## Protein GPR108 (Gpr108) in Rattus norvegicus

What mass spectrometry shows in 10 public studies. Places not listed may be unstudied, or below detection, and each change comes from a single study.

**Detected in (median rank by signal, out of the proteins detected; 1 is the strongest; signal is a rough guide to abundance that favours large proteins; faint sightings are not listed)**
- bone marrow mesenchymal stromal cells — no. 3000 of 7300 (1 study)
- submandibular gland — no. 2500 of 4700 (1 study)
- cardiomyocytes — no. 2800 of 5500 (1 study)
- oligodendrocyte precursor cells — no. 2300 of 3400 (1 study)
- prostate — no. 2700 of 3900 (1 study)
- INS-1E cells — no. 4500 of 10000 (1 study)
- neurointermediate lobe of pituitary — no. 3900 of 7000 (1 study)
- heart — no. 4400 of 6700 (1 study)

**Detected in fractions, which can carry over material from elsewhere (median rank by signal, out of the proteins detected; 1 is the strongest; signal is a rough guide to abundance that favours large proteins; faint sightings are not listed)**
- INS-1E cells, membranes — no. 2800 of 9300 (1 study)

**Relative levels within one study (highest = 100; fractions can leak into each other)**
- fractions of INS-1E cells: membranes 100, whole 49, nucleus 21, cytoplasm 11

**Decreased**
- membrane-enriched fraction of rat L6 myoblast cell line differentiated into myotubes; 7-day myotubes vs undifferentiated myoblasts: 1.3× (n=3)

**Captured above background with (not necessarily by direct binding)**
- streptavidin pull-downs of pacSph-labelled sphingolipid-protein complexes from Sgpl1-knockout rat Ins1E cells; UV crosslinking vs no UV, after pacSph labelling: 12× (n=4, technical repeats)

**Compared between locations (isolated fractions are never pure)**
- Rattus norvegicus INS-1E cells; cytoplasm vs total lysate: 5.7× lower (n=3)
- Rattus norvegicus INS-1E cells; membrane fraction vs total lysate: 1.7× higher (n=3)
- Rattus norvegicus INS-1E cells; nucleus vs total lysate: 2.2× lower (n=3)